Collagen alpha-1(III) chain (COL3A1), Homo sapiens [P02461] (entries 1 to 210 of 630)

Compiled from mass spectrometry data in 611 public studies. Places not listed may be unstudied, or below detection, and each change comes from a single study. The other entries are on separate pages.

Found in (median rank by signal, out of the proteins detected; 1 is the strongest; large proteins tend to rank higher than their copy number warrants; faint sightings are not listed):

* fibroblastic foci [#3 of 2000 (2 studies, 2 to 4)]
* olfactory mucosa [#5 of 3300 (1 study)]
* breast lobules [#3 of 900 (1 study)]
* bile duct [#3 of 880 (1 study)]
* skull bone marrow [#7 of 4300 (1 study)]
* pancreatic stroma [#5 of 2000 (1 study)]
* choroid plexus organoids [#9 of 6300 (1 study)]
* tooth dentine [#2 of 120 (1 study)]
* intracranial artery [#4 of 420 (1 study)]
* mature scar [#9 of 1400 (1 study)]
* small airway [#13 of 2600 (1 study)]
* alveoli [#10 of 1400 (1 study)]
* RH36 cells [#18 of 4300 (1 study)]
* skull [#19 of 4200 (2 studies, 10 to 28)]
* vertebral bone [#6 of 360 (1 study)]
* tonsil [#25 of 5000 (1 study)]
* 3D bone model [#23 of 3300 (1 study)]
* thoracic aorta [#38 of 6800 (1 study)]
* epithelium overlying fibroblastic foci [#24 of 2500 (1 study)]
* lung alveoli [#20 of 1700 (1 study)]
* SGBS preadipocytes [#25 of 2600 (1 study)]
* cytotrophoblast progenitor cells [#28 of 2900 (1 study)]
* trigeminal ganglion [#26 of 2300 (1 study)]
* vertebra bone marrow [#43 of 5400 (1 study)]
* honeycomb cyst airway [#35 of 3500 (1 study)]
* mesangial cells [#51 of 6800 (1 study)]
* meninges [#39 of 3100 (1 study)]
* midbrain organoids [#58 of 6300 (1 study)]
* jaw bone [#10 of 190 (1 study)]
* gastric tumor stroma [#31 of 1500 (1 study)]
* exocrine pancreas parenchyma [#41 of 2500 (1 study)]
* urinary bladder [#55 of 3100 (2 studies, 34 to 76)]
* dermis [#42 of 1800 (2 studies, 7 to 77)]
* alveolar type 2 epithelial cells [#51 of 2600 (1 study)]
* synovial membrane [#84 of 7000 (1 study)]
* amniotic fluid [#43 of 1700 (2 studies, 41 to 45)]
* pelvis bone marrow [#78 of 5500 (1 study)]
* bone marrow-derived mesenchymal stromal cells [#30 of 650 (1 study)]
* colon goblet cells [#97 of 6800 (1 study)]
* right atrial appendage [#75 of 3900 (1 study)]
* iPSC-derived podocytes [#75 of 3400 (1 study)]
* subcutaneous adipose tissue [#81 of 3900 (3 studies, 23 to 350)]
* dentin [#15 of 120 (1 study)]
* decidua [#67 of 1900 (1 study)]
* head and neck squamous cell carcinoma tumor [#150 of 9200 (1 study)]
* chorionic villi [#62 of 1500 (1 study)]
* melanoma [#120 of 6100 (2 studies, 100 to 150)]
* pancreas [#110 of 4500 (3 studies, 26 to 390)]
* hepatic stellate cells [#140 of 6400 (1 study)]
* embryoid bodies [#150 of 7200 (1 study)]
* spleen [#100 of 3200 (1 study)]
* peritoneum [#33 of 320 (1 study)]
* colorectal adenoma [#140 of 5200 (2 studies, 57 to 230)]
* NP/inner annulus fibrosus [#65 of 990 (1 study)]
* skin [#90 of 1900 (14 studies, middle half 44 to 220)]
* cortex-derived Silk-Ovarioids [#50 of 580 (1 study)]
* medulla-derived Silk-Ovarioids [#51 of 580 (1 study)]
* HFFF2 cells [#170 of 6700 (1 study)]
* cultured adipocytes [#170 of 6000 (1 study)]
* fibroblasts (Homo sapiens with Murine respirovirus) [#190 of 7300 (1 study)]
* nucleus pulposus [#64 of 830 (1 study)]
* oral squamous cell carcinoma [#150 of 4600 (1 study)]
* inner annulus fibrosus [#72 of 970 (1 study)]
* gastric tumor tissue immune cells [#94 of 1600 (1 study)]
* tumor [#180 of 6200 (1 study)]
* prostate cancer organoids [#200 of 7100 (1 study)]
* cardiac organoids [#170 of 5200 (2 studies, 26 to 320)]
* coronary artery smooth muscle cells [#160 of 3800 (1 study)]
* femoral artery [#160 of 3600 (1 study)]
* heart [#160 of 3500 (4 studies, 62 to 370)]
* temporal artery [#180 of 4200 (1 study)]
* pancreatic neuroendocrine neoplasm [#240 of 7000 (1 study)]
* outer annulus fibrosus [#120 of 1500 (1 study)]
* palmar fascia [#39 of 160 (1 study)]
* testicular peritubular cells [#160 of 2600 (2 studies, 140 to 190)]
* SK-N-BE(2) cells [#250 of 6000 (1 study)]
* pancreatic tumor [#230 of 5100 (4 studies, 95 to 740)]
* Burkitt lymphoma tumor [#250 of 4900 (1 study)]
* mammary gland [#110 of 950 (1 study)]
* pancreatic tumor stroma [#160 of 1900 (1 study)]
* liver metastasis [#320 of 7000 (1 study)]
* colon submucosa/wall [#210 of 3000 (1 study)]
* ovarian carcinoma [#260 of 4400 (1 study)]
* pleura [#290 of 5500 (1 study)]
* breast [#190 of 2300 (6 studies, 5 to 590)]
* olfactory bulb [#240 of 3300 (1 study)]
* exocrine pancreas [#370 of 6700 (1 study)]
* SK-N-SH cells (Homo sapiens with Severe acute respiratory syndrome coronavirus 2) [#320 of 4600 (1 study)]
* inner foreskin [#120 of 580 (1 study)]
* Hs 578T cells [#370 of 5600 (2 studies, 230 to 500)]
* articular cartilage superficial zone [#54 of 120 (1 study)]
* mesenchymal stem cells [#350 of 4800 (4 studies, 210 to 360)]
* articular cartilage middle zone [#52 of 110 (1 study)]
* kidney tubular epithelial cells [#480 of 9200 (1 study)]
* lymph node perfusate [#200 of 1500 (1 study)]
* left ventricle myocardium [#290 of 2800 (1 study)]
* melanoma tumor [#290 of 2700 (1 study)]
* urine [#250 of 2000 (7 studies, 14 to 690)]
* outer foreskin [#140 of 600 (1 study)]
* nasal mucosa [#280 of 2400 (2 studies, 190 to 370)]
* aortic smooth muscle cells [#430 of 5300 (1 study)]
* adipose-derived stem cells [#330 of 3100 (1 study)]
* stem cell-derived cardiomyocyte aggregates [#380 of 4000 (1 study)]
* medulloblastoma [#540 of 7700 (2 studies, 370 to 700)]
* prostate [#400 of 3800 (2 studies, 350 to 450)]
* lentoid bodies [#600 of 8700 (1 study)]
* bone marrow stromal stem cells [#390 of 3700 (1 study)]
* HFFF-TERT fibroblasts (Homo sapiens with Human betaherpesvirus 5) [#530 of 6200 (1 study)]
* bone marrow mesenchymal progenitor cells [#400 of 3500 (1 study)]
* skeletal muscle myotubes [#400 of 3400 (2 studies, 150 to 660)]
* MRC-5 cells (Homo sapiens with Simian adenovirus Y25 with Severe acute respiratory syndrome coronavirus 2) [#540 of 5900 (1 study)]
* skin dermal-epidermal junction [#220 of 920 (1 study)]
* metastatic pancreatic ductal adenocarcinoma tumor [#600 of 7000 (1 study)]
* pancreatic β-like cell spheroids [#350 of 2400 (1 study)]
* cerebral organoids [#570 of 6100 (7 studies, 66 to 2700)]
* oral squamous cell carcinoma tissue [#300 of 1700 (1 study)]
* thyroid gland [#480 of 4100 (2 studies, 62 to 890)]
* bone marrow mesenchymal stromal cells [#520 of 4800 (2 studies, 500 to 540)]
* vertebra [#560 of 5700 (1 study)]
* chorionic villus [#190 of 680 (1 study)]
* breast tumor [#440 of 3200 (7 studies, 26 to 1600)]
* skeletal muscle [#400 of 2700 (11 studies, middle half 140 to 560)]
* visceral adipose tissue [#380 of 2400 (2 studies, 340 to 420)]
* seroma fluid [#110 of 210 (1 study)]
* skeletal muscle fibers [#380 of 2300 (6 studies, 140 to 1400)]
* wound fluid [#220 of 750 (1 study)]
* medulloblastoma tumor [#720 of 8300 (1 study)]
* pelvis [#590 of 5400 (1 study)]
* liver spheroids [#620 of 5900 (1 study)]
* sural nerve [#250 of 920 (1 study)]
* dermal fibroblasts [#610 of 5300 (10 studies, middle half 400 to 1000)]
* pancreatic islets [#690 of 6900 (1 study)]
* mitral valve [#360 of 1900 (2 studies, 330 to 390)]
* KURAMOCHI cells [#600 of 5100 (1 study)]
* 1BR3-hTERT cells [#720 of 7400 (1 study)]
* aortic valve [#520 of 3800 (1 study)]
* colon [#570 of 4400 (6 studies, 29 to 890)]
* gingiva [#330 of 1400 (1 study)]
* sonicate fluid [#380 of 1900 (2 studies, 280 to 480)]
* interventricular septum [#670 of 5400 (1 study)]
* Tig120 fibroblasts [#540 of 3500 (1 study)]
* esophageal epithelium [#490 of 2500 (1 study)]
* synovial fluid [#200 of 400 (2 studies, 120 to 280)]
* skin fibroblasts [#630 of 3900 (10 studies, middle half 400 to 1600)]
* myocardium [#540 of 2800 (1 study)]
* KGN cells [#650 of 4100 (3 studies, 580 to 1800)]
* amnion [#470 of 2100 (1 study)]
* HFFF-TERT fibroblasts [#860 of 6900 (2 studies, 110 to 1600)]
* cholangiocytes [#900 of 7500 (1 study)]
* foreskin fibroblasts [#730 of 4900 (2 studies, 160 to 1300)]
* BT-549 cells [#810 of 5900 (4 studies, 100 to 1400)]
* iPSC-derived cardioids [#710 of 4600 (1 study)]
* occipital artery [#680 of 4200 (1 study)]
* SK-N-SH cells [#620 of 3300 (1 study)]
* ovarian tumor [#930 of 7300 (3 studies, 790 to 1800)]
* carotid atherosclerotic plaque [#610 of 3000 (2 studies, 230 to 990)]
* iPSC-derived cardiomyocytes [#760 of 4600 (4 studies, 110 to 1800)]
* RD cells (Homo sapiens with Enterovirus A71) [#570 of 2600 (1 study)]
* fibroblasts [#940 of 6800 (5 studies, 190 to 1100)]
* WI-38 cells [#580 of 2500 (1 study)]
* MRC-5 cells [#700 of 3500 (3 studies, 490 to 2400)]
* Hs68 cells [#410 of 1200 (1 study)]
* intestine [#560 of 2200 (1 study)]
* iPSC-derived skeletal muscle cells [#420 of 1200 (1 study)]
* muscle-tendon tissue [#700 of 3000 (1 study)]
* HFFF-TERT fibroblasts (Homo sapiens with Vaccinia virus) [#1100 of 6900 (2 studies, 190 to 1900)]
* transplanted colon organoids [#1000 of 6700 (1 study)]
* cerebrospinal fluid [#380 of 870 (23 studies, middle half 260 to 500)]
* pancreatic stellate cells [#420 of 1000 (1 study)]
* iPSC-derived astrocytes (Homo sapiens with JC polyomavirus) [#1100 of 7600 (1 study)]
* HPNE cells [#920 of 4900 (1 study)]
* synovial fibroblasts [#840 of 4100 (2 studies, 380 to 1300)]
* kidney tubules [#930 of 5000 (1 study)]
* umbilical artery [#300 of 500 (1 study)]
* liver endothelial cells [#1200 of 8400 (1 study)]
* endometrial stromal cells [#490 of 1300 (1 study)]
* colon organoids [#1200 of 7500 (1 study)]
* dental pulp stem cells [#920 of 4400 (1 study)]
* olfactory neuroepithelial cells [#760 of 2900 (1 study)]
* trophectoderm stem cells [#780 of 3000 (1 study)]
* kidney tubulointerstitium [#1200 of 6800 (1 study)]
* iPSC-derived macrophages [#1100 of 6100 (2 studies, 660 to 1600)]
* esophagus [#1200 of 5900 (2 studies, 94 to 2200)]
* articular cartilage [#380 of 630 (3 studies, 7 to 850)]
* kidney organoids [#940 of 3800 (2 studies, 150 to 1700)]
* infrarenal aorta [#730 of 2300 (1 study)]
* cardiac fibroblasts [#860 of 3200 (2 studies, 430 to 1300)]
* placenta [#610 of 1600 (1 study)]
* glioblastoma [#1200 of 6400 (3 studies, 1200 to 1400)]
* coronary artery [#470 of 880 (1 study)]
* bone marrow stromal cells [#840 of 2800 (2 studies, 660 to 1000)]
* dermal interstitial fluid [#570 of 1300 (1 study)]
* type 2 skeletal muscle fibers [#700 of 1900 (1 study)]
* brown adipocytes [#890 of 3100 (1 study)]
* blood plasma [#440 of 730 (2 studies, 350 to 540)]
* placenta barrier model [#1400 of 7000 (1 study)]
* lung tumor [#1200 of 4700 (5 studies, 36 to 1900)]
* arterial media [#440 of 670 (1 study)]
* thyroid [#790 of 2200 (1 study)]
* thrombus [#810 of 2300 (1 study)]
* high-grade glioma [#1200 of 4600 (1 study)]
* myotubes [#860 of 2500 (3 studies, 780 to 2300)]
* follicular fluid [#540 of 980 (1 study)]
* HFF-1 cells [#1300 of 5400 (3 studies, 360 to 6300)]
* cartilage chondrocytes [#980 of 3100 (1 study)]
* myospheres [#880 of 2500 (1 study)]
* OE19 cells [#1000 of 3200 (1 study)]
* NLF cells [#1100 of 3600 (1 study)]
* RD cells [#1600 of 7700 (2 studies, 140 to 3000)]
* lung [#1200 of 4700 (7 studies, 20 to 2400)]